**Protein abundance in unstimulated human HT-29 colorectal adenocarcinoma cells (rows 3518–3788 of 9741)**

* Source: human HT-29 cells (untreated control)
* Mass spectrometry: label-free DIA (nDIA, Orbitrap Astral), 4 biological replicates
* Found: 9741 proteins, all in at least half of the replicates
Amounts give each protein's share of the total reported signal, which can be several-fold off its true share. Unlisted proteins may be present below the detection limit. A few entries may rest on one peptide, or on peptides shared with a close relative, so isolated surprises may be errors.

PIP4K2B (Phosphatidylinositol 5-phosphate 4-kinase type-2 beta) [P78356]: 34 ppm; RPS6KB1 (Ribosomal protein S6 kinase beta-1) [P23443]: 34 ppm; STRN3 (Striatin-3) [Q13033]: 34 ppm; ZCCHC3 (Zinc finger CCHC domain-containing protein 3) [Q9NUD5]: 34 ppm; SAP30BP (SAP30-binding protein) [Q9UHR5]: 34 ppm; TEAD1 (Transcriptional enhancer factor TEF-1) [P28347]: 34 ppm; SBNO1 (Protein strawberry notch homolog 1) [A3KN83]: 34 ppm; REXO4 (RNA exonuclease 4) [Q9GZR2]: 34 ppm; GTPBP10 (GTP-binding protein 10) [A4D1E9]: 34 ppm; TMEM263 (Transmembrane protein 263) [Q8WUH6]: 34 ppm; APPL2 (DCC-interacting protein 13-beta) [Q8NEU8]: 34 ppm; PDRG1 (p53 and DNA damage-regulated protein 1) [Q9NUG6]: 34 ppm; BNIP1 (Vesicle transport protein SEC20) [Q12981]: 34 ppm; TMEM70 (Transmembrane protein 70, mitochondrial) [Q9BUB7]: 34 ppm; CEACAM5 (Cell adhesion molecule CEACAM5) [P06731]: 34 ppm; PRKCD (Protein kinase C delta type) [Q05655]: 34 ppm; BCKDK (Branched-chain alpha-ketoacid dehydrogenase kinase) [O14874]: 34 ppm; ATXN3 (Ataxin-3) [P54252]: 34 ppm; TPMT (Thiopurine S-methyltransferase) [P51580]: 34 ppm; POLR1A (DNA-directed RNA polymerase I subunit RPA1) [O95602]: 34 ppm; STX16 (Syntaxin-16) [O14662]: 34 ppm; TBC1D4 (TBC1 domain family member 4) [O60343]: 33 ppm; SORL1 (Sortilin-related receptor) [Q92673]: 33 ppm; PRKACA (cAMP-dependent protein kinase catalytic subunit alpha) [P17612]: 33 ppm; WDR46 (WD repeat-containing protein 46) [O15213]: 33 ppm; NFKB2 (Nuclear factor NF-kappa-B p100 subunit) [Q00653]: 33 ppm; LIMS1 (LIM and senescent cell antigen-like-containing domain protein 1) [P48059]: 33 ppm; TOE1 (Target of EGR1 protein 1) [Q96GM8]: 33 ppm; CCNK (Cyclin-K) [O75909]: 33 ppm; WRNIP1 (ATPase WRNIP1) [Q96S55]: 33 ppm.
ZNF177 (Zinc finger protein 177) [Q13360]: 33 ppm; ZFPL1 (Zinc finger protein-like 1) [O95159]: 33 ppm; IL18 (Interleukin-18) [Q14116]: 33 ppm; ZMIZ2 (Zinc finger MIZ domain-containing protein 2) [Q8NF64]: 33 ppm; MANBA (Beta-mannosidase) [O00462]: 33 ppm; NSA2 (Ribosome biogenesis protein NSA2 homolog) [O95478]: 33 ppm; SLFN11 (Schlafen family member 11) [Q7Z7L1]: 33 ppm; CST3 (Cystatin-C) [P01034]: 33 ppm; KIF1C (Kinesin-like protein KIF1C) [O43896]: 33 ppm; CENPB (Major centromere autoantigen B) [P07199]: 33 ppm; MDC1 (Mediator of DNA damage checkpoint protein 1) [Q14676]: 33 ppm; USP47 (Ubiquitin carboxyl-terminal hydrolase 47) [Q96K76]: 33 ppm; RAF1 (RAF proto-oncogene serine/threonine-protein kinase) [P04049]: 33 ppm; ZC3H4 (Zinc finger CCCH domain-containing protein 4) [Q9UPT8]: 33 ppm; CMSS1 (Protein CMSS1) [Q9BQ75]: 33 ppm; AIDA (Axin interactor, dorsalization-associated protein) [Q96BJ3]: 33 ppm; REEP4 (Receptor expression-enhancing protein 4) [Q9H6H4]: 33 ppm; SNX7 (Sorting nexin-7) [Q9UNH6]: 33 ppm; CHID1 (Chitinase domain-containing protein 1) [Q9BWS9]: 33 ppm; ANXA9 (Annexin A9) [O76027]: 33 ppm; ANO6 (Anoctamin-6) [Q4KMQ2]: 33 ppm; SLC4A2 (Anion exchange protein 2) [P04920]: 33 ppm; TAP2 (Antigen peptide transporter 2) [Q03519]: 33 ppm; IRF3 (Interferon regulatory factor 3) [Q14653]: 33 ppm; AGMAT (Guanidino acid hydrolase, mitochondrial) [Q9BSE5]: 33 ppm; ARMC8 (Armadillo repeat-containing protein 8) [Q8IUR7]: 33 ppm; FNTB (Protein farnesyltransferase subunit beta) [P49356]: 33 ppm; CLP1 (Polyribonucleotide 5'-hydroxyl-kinase Clp1) [Q92989]: 33 ppm; SMAD2 (Mothers against decapentaplegic homolog 2) [Q15796]: 33 ppm; CWC27 (Spliceosome-associated protein CWC27 homolog) [Q6UX04]: 33 ppm.
PBK (Lymphokine-activated killer T-cell-originated protein kinase) [Q96KB5]: 33 ppm; PRMT3 (Protein arginine N-methyltransferase 3) [O60678]: 33 ppm; TRMT5 (tRNA (guanine(37)-N(1))-methyltransferase) [Q32P41]: 33 ppm; BET1L (BET1-like protein) [Q9NYM9]: 33 ppm; EPHB4 (Ephrin type-B receptor 4) [P54760]: 33 ppm; ZC3H13 (Zinc finger CCCH domain-containing protein 13) [Q5T200]: 33 ppm; GTF3C3 (General transcription factor 3C polypeptide 3) [Q9Y5Q9]: 33 ppm; MRPS5 (Small ribosomal subunit protein uS5m) [P82675]: 33 ppm; UTP6 (U3 small nucleolar RNA-associated protein 6 homolog) [Q9NYH9]: 33 ppm; PLEKHA6 (Pleckstrin homology domain-containing family A member 6) [Q9Y2H5]: 33 ppm; RAP2B (Ras-related protein Rap-2b) [P61225]: 33 ppm; RDH14 (Retinol dehydrogenase 14) [Q9HBH5]: 33 ppm; INTS3 (Integrator complex subunit 3) [Q68E01]: 33 ppm; MRPS24 (Small ribosomal subunit protein uS3m) [Q96EL2]: 33 ppm; IFIT2 (Interferon-induced protein with tetratricopeptide repeats 2) [P09913]: 33 ppm; SPAG1 (Sperm-associated antigen 1) [Q07617]: 33 ppm; RBMS1 (RNA-binding motif, single-stranded-interacting protein 1) [P29558]: 33 ppm; POLR2F (DNA-directed RNA polymerases I, II, and III subunit RPABC2) [P61218]: 33 ppm; UQCC1 (Ubiquinol-cytochrome c reductase complex assembly factor 1) [Q9NVA1]: 33 ppm; TERF2IP (Telomeric repeat-binding factor 2-interacting protein 1) [Q9NYB0]: 33 ppm; CEP43 (Centrosomal protein 43) [O95684]: 33 ppm; MYD88 (Myeloid differentiation primary response protein MyD88) [Q99836]: 33 ppm; TMED1 (Transmembrane emp24 domain-containing protein 1) [Q13445]: 32 ppm; WDR44 (WD repeat-containing protein 44) [Q5JSH3]: 32 ppm; CCDC134 (Coiled-coil domain-containing protein 134) [Q9H6E4]: 32 ppm; ATL2 (Atlastin-2) [Q8NHH9]: 32 ppm; SLC5A1 (Sodium/glucose cotransporter 1) [P13866]: 32 ppm; GCC2 (GRIP and coiled-coil domain-containing protein 2) [Q8IWJ2]: 32 ppm; PCCA (Propionyl-CoA carboxylase alpha chain, mitochondrial) [P05165]: 32 ppm; COMMD7 (COMM domain-containing protein 7) [Q86VX2]: 32 ppm.
SLC35A2 (UDP-galactose translocator) [P78381]: 32 ppm; UACA (Uveal autoantigen with coiled-coil domains and ankyrin repeats) [Q9BZF9]: 32 ppm; KRI1 (Protein KRI1 homolog) [Q8N9T8]: 32 ppm; MDP1 (Magnesium-dependent phosphatase 1) [Q86V88]: 32 ppm; MRPS11 (Small ribosomal subunit protein uS11m) [P82912]: 32 ppm; KIF4A (Chromosome-associated kinesin KIF4A) [O95239]: 32 ppm; CNOT11 (CCR4-NOT transcription complex subunit 11) [Q9UKZ1]: 32 ppm; KGD4 (Alpha-ketoglutarate dehydrogenase component 4) [P82909]: 32 ppm; ZNF622 (Cytoplasmic 60S subunit biogenesis factor ZNF622) [Q969S3]: 32 ppm; NOL10 (Nucleolar protein 10) [Q9BSC4]: 32 ppm; NR2F2 (COUP transcription factor 2) [P24468]: 32 ppm; LAMTOR2 (Ragulator complex protein LAMTOR2) [Q9Y2Q5]: 32 ppm; NOL3 (Nucleolar protein 3) [O60936]: 32 ppm; SMYD5 (Protein-lysine N-trimethyltransferase SMYD5) [Q6GMV2]: 32 ppm; KLK6 (Kallikrein-6) [Q92876]: 32 ppm; ASPSCR1 (Tether containing UBX domain for GLUT4) [Q9BZE9]: 32 ppm; DENND10P1 (Putative DENN domain-containing protein 10 B) [Q6NSW5]: 32 ppm; CD58 (Lymphocyte function-associated antigen 3) [P19256]: 32 ppm; TMEM160 (Transmembrane protein 160) [Q9NX00]: 32 ppm; NDUFB6 (NADH dehydrogenase [ubiquinone] 1 beta subcomplex subunit 6) [O95139]: 32 ppm; TFCP2 (Alpha-globin transcription factor CP2) [Q12800]: 32 ppm; FHOD1 (FH1/FH2 domain-containing protein 1) [Q9Y613]: 32 ppm; DHRS1 (Dehydrogenase/reductase SDR family member 1) [Q96LJ7]: 32 ppm; CDKN2AIP (CDKN2A-interacting protein) [Q9NXV6]: 32 ppm; ALKBH5 (RNA demethylase ALKBH5) [Q6P6C2]: 32 ppm; CHMP1B (Charged multivesicular body protein 1b) [Q7LBR1]: 32 ppm; MEAK7 (MTOR-associated protein MEAK7) [Q6P9B6]: 32 ppm; GTPBP1 (GTP-binding protein 1) [O00178]: 32 ppm; B3GAT3 (Galactosylgalactosylxylosylprotein 3-beta-glucuronosyltransferase 3) [O94766]: 32 ppm; ENDOG (Endonuclease G, mitochondrial) [Q14249]: 32 ppm.
AKAP13 (A-kinase anchor protein 13) [Q12802]: 32 ppm; CEP131 (Centrosomal protein of 131 kDa) [Q9UPN4]: 32 ppm; RBM12B (RNA-binding protein 12B) [Q8IXT5]: 32 ppm; SLX9 (Ribosome biogenesis protein SLX9 homolog) [Q9NSI2]: 32 ppm; PHIP (PH-interacting protein) [Q8WWQ0]: 32 ppm; MFF (Mitochondrial fission factor) [Q9GZY8]: 32 ppm; TBC1D10B (TBC1 domain family member 10B) [Q4KMP7]: 32 ppm; PGGT1B (Geranylgeranyl transferase type-1 subunit beta) [P53609]: 32 ppm; FN1 (Fibronectin) [P02751]: 32 ppm; SEC22A (Vesicle-trafficking protein SEC22a) [Q96IW7]: 32 ppm; PHLDB1 (Pleckstrin homology-like domain family B member 1) [Q86UU1]: 32 ppm; LACTB (Serine beta-lactamase-like protein LACTB, mitochondrial) [P83111]: 32 ppm; FKBP8 (Peptidyl-prolyl cis-trans isomerase FKBP8) [Q14318]: 32 ppm; HGF (Hepatocyte growth factor) [P14210]: 32 ppm; PRIM1 (DNA primase small subunit) [P49642]: 32 ppm; MRPS14 (Small ribosomal subunit protein uS14m) [O60783]: 32 ppm; PLA2G4A (Cytosolic phospholipase A2) [P47712]: 32 ppm; ASAP2 (Arf-GAP with SH3 domain, ANK repeat and PH domain-containing protein 2) [O43150]: 32 ppm; RCC1L (RCC1-like G exchanging factor-like protein) [Q96I51]: 32 ppm; SIGIRR (Single Ig IL-1-related receptor) [Q6IA17]: 32 ppm; IRAK4 (Interleukin-1 receptor-associated kinase 4) [Q9NWZ3]: 32 ppm; MTM1 (Myotubularin) [Q13496]: 32 ppm; TYMS (Thymidylate synthase) [P04818]: 32 ppm; CNOT6 (CCR4-NOT transcription complex subunit 6) [Q9ULM6]: 32 ppm; PRNP (Major prion protein) [P04156]: 32 ppm; CENPF (Centromere protein F) [P49454]: 32 ppm; GABPA (GA-binding protein alpha chain) [Q06546]: 31 ppm; UQCR11 (Cytochrome b-c1 complex subunit 10) [O14957]: 31 ppm; CCDC25 (Coiled-coil domain-containing protein 25) [Q86WR0]: 31 ppm; SSU72 (RNA polymerase II subunit A C-terminal domain phosphatase SSU72) [Q9NP77]: 31 ppm.
VPS51 (Vacuolar protein sorting-associated protein 51 homolog) [Q9UID3]: 31 ppm; IRF2BP1 (Interferon regulatory factor 2-binding protein 1) [Q8IU81]: 31 ppm; MAPK8IP3 (C-Jun-amino-terminal kinase-interacting protein 3) [Q9UPT6]: 31 ppm; IER3IP1 (Immediate early response 3-interacting protein 1) [Q9Y5U9]: 31 ppm; MED23 (Mediator of RNA polymerase II transcription subunit 23) [Q9ULK4]: 31 ppm; TFIP11 (Tuftelin-interacting protein 11) [Q9UBB9]: 31 ppm; MYO5B (Unconventional myosin-Vb) [Q9ULV0]: 31 ppm; CDC40 (Pre-mRNA-processing factor 17) [O60508]: 31 ppm; PREB (Guanine nucleotide-exchange factor SEC12) [Q9HCU5]: 31 ppm; KIAA0319L (Dyslexia-associated protein KIAA0319-like protein) [Q8IZA0]: 31 ppm; CCDC86 (Coiled-coil domain-containing protein 86) [Q9H6F5]: 31 ppm; PARD6B (Partitioning defective 6 homolog beta) [Q9BYG5]: 31 ppm; CHMP5 (Charged multivesicular body protein 5) [Q9NZZ3]: 31 ppm; BLOC1S1 (Biogenesis of lysosome-related organelles complex 1 subunit 1) [P78537]: 31 ppm; MSH3 (DNA mismatch repair protein Msh3) [P20585]: 31 ppm; NIPSNAP3B (Protein NipSnap homolog 3B) [Q9BS92]: 31 ppm; PLK1 (Serine/threonine-protein kinase PLK1) [P53350]: 31 ppm; GTF2H2 (General transcription factor IIH subunit 2) [Q13888]: 31 ppm; PDCL3 (Phosducin-like protein 3) [Q9H2J4]: 31 ppm; MT-ATP8 (ATP synthase F(0) complex subunit 8) [P03928]: 31 ppm; MEAF6 (Chromatin modification-related protein MEAF6) [Q9HAF1]: 31 ppm; ATG16L1 (Autophagy-related protein 16-1) [Q676U5]: 31 ppm; ARRDC1 (Arrestin domain-containing protein 1) [Q8N5I2]: 31 ppm; TCAF1 (TRPM8 channel-associated factor 1) [Q9Y4C2]: 31 ppm; NDUFAF7 (Protein arginine methyltransferase NDUFAF7, mitochondrial) [Q7L592]: 31 ppm; RPTOR (Regulatory-associated protein of mTOR) [Q8N122]: 31 ppm; WDR26 (WD repeat-containing protein 26) [Q9H7D7]: 31 ppm; NUDT1 (Oxidized purine nucleoside triphosphate hydrolase) [P36639]: 31 ppm; WAPL (Wings apart-like protein homolog) [Q7Z5K2]: 31 ppm; CDK6 (Cyclin-dependent kinase 6) [Q00534]: 31 ppm.
NMNAT1 (Nicotinamide/nicotinic acid mononucleotide adenylyltransferase 1) [Q9HAN9]: 31 ppm; DPH1 (2-(3-amino-3-carboxypropyl)histidine synthase subunit 1) [Q9BZG8]: 31 ppm; TRMT61A (tRNA (adenine(58)-N(1))-methyltransferase catalytic subunit TRMT61A) [Q96FX7]: 31 ppm; ELOA (Elongin-A) [Q14241]: 31 ppm; RXRB (Retinoic acid receptor RXR-beta) [P28702]: 31 ppm; THNSL1 (Threonine synthase-like 1) [Q8IYQ7]: 31 ppm; HMG20A (High mobility group protein 20A) [Q9NP66]: 31 ppm; ASH2L (Set1/Ash2 histone methyltransferase complex subunit ASH2) [Q9UBL3]: 31 ppm; NADSYN1 (Glutamine-dependent NAD(+) synthetase) [Q6IA69]: 31 ppm; TP53BP2 (Apoptosis-stimulating of p53 protein 2) [Q13625]: 31 ppm; ZNF185 (Zinc finger protein 185) [O15231]: 31 ppm; COL4A2 (Collagen alpha-2(IV) chain) [P08572]: 31 ppm; ADGRG1 (Adhesion G-protein coupled receptor G1) [Q9Y653]: 31 ppm; DCTN5 (Dynactin subunit 5) [Q9BTE1]: 31 ppm; OXR1 (Oxidation resistance protein 1) [Q8N573]: 31 ppm; USP48 (Ubiquitin carboxyl-terminal hydrolase 48) [Q86UV5]: 31 ppm; COG5 (Conserved oligomeric Golgi complex subunit 5) [Q9UP83]: 31 ppm; WTAP (Pre-mRNA-splicing regulator WTAP) [Q15007]: 31 ppm; KNOP1 (Lysine-rich nucleolar protein 1) [Q1ED39]: 31 ppm; MOB2 (MOB kinase activator 2) [Q70IA6]: 31 ppm; TUBB3 (Tubulin beta-3 chain) [Q13509]: 31 ppm; MRPL33 (Large ribosomal subunit protein bL33m) [O75394]: 31 ppm; REEP6 (Receptor expression-enhancing protein 6) [Q96HR9]: 31 ppm; RAB12 (Ras-related protein Rab-12) [Q6IQ22]: 31 ppm; EPN1 (Epsin-1) [Q9Y6I3]: 31 ppm; PIR (Pirin) [O00625]: 31 ppm; SLC31A1 (High affinity copper uptake protein 1) [O15431]: 31 ppm; YEATS4 (YEATS domain-containing protein 4) [O95619]: 31 ppm; TMEM41B (Transmembrane protein 41B) [Q5BJD5]: 31 ppm; TBC1D24 (TBC1 domain family member 24) [Q9ULP9]: 31 ppm.
ELP2 (Elongator complex protein 2) [Q6IA86]: 31 ppm; AKAP8 (A-kinase anchor protein 8) [O43823]: 31 ppm; AKAP17A (A-kinase anchor protein 17A) [Q02040]: 30 ppm; ATPAF1 (ATP synthase mitochondrial F1 complex assembly factor 1) [Q5TC12]: 30 ppm; ZMYM2 (Zinc finger MYM-type protein 2) [Q9UBW7]: 30 ppm; TRAPPC4 (Trafficking protein particle complex subunit 4) [Q9Y296]: 30 ppm; ITSN1 (Intersectin-1) [Q15811]: 30 ppm; XAB2 (Pre-mRNA-splicing factor SYF1) [Q9HCS7]: 30 ppm; TOM1 (Target of Myb1 membrane trafficking protein) [O60784]: 30 ppm; DOCK6 (Dedicator of cytokinesis protein 6) [Q96HP0]: 30 ppm; SSR3 (Translocon-associated protein subunit gamma) [Q9UNL2]: 30 ppm; FAT1 (Protocadherin Fat 1) [Q14517]: 30 ppm; RBFOX2 (RNA binding protein fox-1 homolog 2) [O43251]: 30 ppm; ACSM3 (Acyl-coenzyme A synthetase ACSM3, mitochondrial) [Q53FZ2]: 30 ppm; WIPF2 (WAS/WASL-interacting protein family member 2) [Q8TF74]: 30 ppm; MGME1 (Mitochondrial genome maintenance exonuclease 1) [Q9BQP7]: 30 ppm; CLIP1 (CAP-Gly domain-containing linker protein 1) [P30622]: 30 ppm; ACAP2 (Arf-GAP with coiled-coil, ANK repeat and PH domain-containing protein 2) [Q15057]: 30 ppm; RAP2C (Ras-related protein Rap-2c) [Q9Y3L5]: 30 ppm; COG1 (Conserved oligomeric Golgi complex subunit 1) [Q8WTW3]: 30 ppm; PTGS1 (Prostaglandin G/H synthase 1) [P23219]: 30 ppm; TBL1X (F-box-like/WD repeat-containing protein TBL1X) [O60907]: 30 ppm; VPS37B (Vacuolar protein sorting-associated protein 37B) [Q9H9H4]: 30 ppm; TXNIP (Thioredoxin-interacting protein) [Q9H3M7]: 30 ppm; LSM14B (Protein LSM14 homolog B) [Q9BX40]: 30 ppm; HSBP1 (Heat shock factor-binding protein 1) [O75506]: 30 ppm; DOHH (Deoxyhypusine hydroxylase) [Q9BU89]: 30 ppm; APLP2 (Amyloid beta precursor like protein 2) [Q06481]: 30 ppm; ARHGAP12 (Rho GTPase-activating protein 12) [Q8IWW6]: 30 ppm; TBC1D9B (TBC1 domain family member 9B) [Q66K14]: 30 ppm.
POM121C (Nuclear envelope pore membrane protein POM 121C) [A8CG34]: 30 ppm; GGPS1 (Geranylgeranyl pyrophosphate synthase) [O95749]: 30 ppm; GABARAPL1 (Gamma-aminobutyric acid receptor-associated protein-like 1) [Q9H0R8]: 30 ppm; RBM7 (RNA-binding protein 7) [Q9Y580]: 30 ppm; RPF1 (Ribosome production factor 1) [Q9H9Y2]: 30 ppm; CRYZL1 (Quinone oxidoreductase-like protein 1) [O95825]: 30 ppm; RAB11FIP1 (Rab11 family-interacting protein 1) [Q6WKZ4]: 30 ppm; FBXL18 (F-box/LRR-repeat protein 18) [Q96ME1]: 30 ppm; NDUFB5 (NADH dehydrogenase [ubiquinone] 1 beta subcomplex subunit 5, mitochondrial) [O43674]: 30 ppm; LIN7C (Protein lin-7 homolog C) [Q9NUP9]: 30 ppm; DNAJC13 (DnaJ homolog subfamily C member 13) [O75165]: 30 ppm; WASHC4 (WASH complex subunit 4) [Q2M389]: 30 ppm; DPP4 (Dipeptidyl peptidase 4) [P27487]: 30 ppm; TBC1D22A (TBC1 domain family member 22A) [Q8WUA7]: 30 ppm; MTA1 (Metastasis-associated protein MTA1) [Q13330]: 30 ppm; NCK2 (Cytoplasmic protein NCK2) [O43639]: 30 ppm; POLR1B (DNA-directed RNA polymerase I subunit RPA2) [Q9H9Y6]: 30 ppm; PHF2 (Lysine-specific demethylase PHF2) [O75151]: 30 ppm; RNASEH2A (Ribonuclease H2 subunit A) [O75792]: 30 ppm; TRIP6 (Thyroid receptor-interacting protein 6) [Q15654]: 30 ppm; CBX8 (Chromobox protein homolog 8) [Q9HC52]: 30 ppm; C19orf53 (Leydig cell tumor 10 kDa protein homolog) [Q9UNZ5]: 30 ppm; SYNE1 (Nesprin-1) [Q8NF91]: 30 ppm, detected in 3 of 4; MAPK10 (Mitogen-activated protein kinase 10) [P53779]: 30 ppm; POGLUT1 (Protein O-glucosyltransferase 1) [Q8NBL1]: 30 ppm; MEN1 (Menin) [O00255]: 30 ppm; ADAM9 (Disintegrin and metalloproteinase domain-containing protein 9) [Q13443]: 30 ppm; PTPN2 (Tyrosine-protein phosphatase non-receptor type 2) [P17706]: 30 ppm; MAPRE2 (Microtubule-associated protein RP/EB family member 2) [Q15555]: 30 ppm; ALG13 (UDP-N-acetylglucosamine transferase subunit ALG13) [Q9NP73]: 30 ppm.
POLR2J2 (DNA-directed RNA polymerase II subunit RPB11-b1) [Q9GZM3]: 30 ppm.